CAMK2D (calcium/calmodulin-dependent protein kinase) in Macaca mulatta [F6UGY3]

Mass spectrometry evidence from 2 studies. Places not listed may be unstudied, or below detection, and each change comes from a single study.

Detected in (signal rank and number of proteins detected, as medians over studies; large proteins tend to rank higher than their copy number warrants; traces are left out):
* hippocampus; no. 240 of 5800 (1 study)
* frontal pole; no. 500 of 6000 (1 study)
* hypothalamus; no. 500 of 6100 (1 study)
* superior temporal gyrus; no. 500 of 6000 (1 study)
* supramarginal gyrus; no. 580 of 6200 (1 study)
* heart; no. 460 of 3300 (1 study)
* ileocecum; no. 780 of 5300 (1 study)
* stomach; no. 1100 of 6600 (1 study)
* skeletal muscle; no. 650 of 2000 (1 study)
* spleen; no. 1400 of 6400 (1 study)
* duodenum; no. 1400 of 5900 (1 study)
* skin of back; no. 1400 of 5300 (1 study)
* uterus; no. 1300 of 4800 (1 study)
* pancreas; no. 1400 of 5300 (1 study)
* lung; no. 1500 of 6200 (1 study)
* cecum; no. 1700 of 6500 (1 study)
* entorhinal cortex; no. 750 of 1300 (1 study)
* pituitary gland; no. 2000 of 7200 (1 study)
* fallopian tube; no. 2100 of 6400 (1 study)
* aortic arch; no. 1900 of 4800 (1 study)
* carotid artery; no. 1900 of 4500 (1 study)
* femoral artery; no. 1800 of 3500 (1 study)
* liver; no. 2200 of 4900 (1 study)
* facial skin; no. 2000 of 3400 (1 study)
* thymus; no. 2800 of 6800 (1 study)
* adrenal gland; no. 3100 of 7100 (1 study)
* ovary; no. 2400 of 4400 (1 study)
* femoral vein; no. 2100 of 3300 (1 study)
* thyroid gland; no. 3000 of 5000 (1 study)
* kidney; no. 3800 of 5900 (1 study)